## Reelin domain-containing protein (C23H5.8) in Caenorhabditis elegans

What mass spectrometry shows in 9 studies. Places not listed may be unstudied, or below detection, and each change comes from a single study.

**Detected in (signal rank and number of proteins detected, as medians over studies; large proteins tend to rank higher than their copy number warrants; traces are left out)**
* whole body	#1400 of 5100 (4 studies, 1100 to 1600)
* intestine	#990 of 2100 (1 study)
* whole organism	#1700 of 4300 (2 studies, 1200 to 2100)
* whole animal	#2500 of 5200 (2 studies, 1900 to 3100)
* gonad	#1900 of 2700 (1 study)

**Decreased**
* whole Caenorhabditis elegans worms; ufd-3 mutant vs wild type: 2.1-fold (n=3)
* whole adult Caenorhabditis elegans worms fed E. coli HT115; tif-1A RNAi vs control RNAi at adult day 12: 1.9-fold (n=5)
* whole adult Caenorhabditis elegans worms fed E. coli HT115; ncl-1 RNAi vs control RNAi at adult day 2: 5.4-fold (n=5)
* whole adult Caenorhabditis elegans worms fed E. coli HT115; ncl-1 RNAi vs control RNAi at adult day 6: 4.1-fold (n=5)
* whole adult Caenorhabditis elegans worms fed E. coli HT115; adult day 12 vs adult day 2, both control RNAi: 4.3-fold (n=5)
* whole wild-type Caenorhabditis elegans worms grown on E. coli; metformin (100 mM) vs untreated, in wild-type worms: 2.7-fold (n=3)

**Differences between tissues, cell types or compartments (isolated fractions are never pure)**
* Caenorhabditis elegans; gonad vs intestine, single-worm tissue: 10-fold lower (n=6)
* Caenorhabditis elegans; gonad vs intestine, tissue pooled from five worms: 5-fold lower (n=4)
* Caenorhabditis elegans; gonad vs intestine: 16-fold lower (n=3)